Caenorhabditis elegans CELE_H06H21.11 Uncharacterized protein [Q400L6]

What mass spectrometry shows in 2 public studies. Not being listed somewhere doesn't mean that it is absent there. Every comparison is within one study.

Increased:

* whole adult Caenorhabditis elegans worms fed E. coli HT115; ncl-1 RNAi vs control RNAi at adult day 2: 2.1x (n=5)
* whole adult Caenorhabditis elegans worms fed E. coli HT115; ncl-1 RNAi vs control RNAi at adult day 6: 1.7x (n=5)

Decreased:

* whole wild-type Caenorhabditis elegans worms grown on E. coli; metformin (100 mM) vs untreated, in wild-type worms: 1.7x (n=3)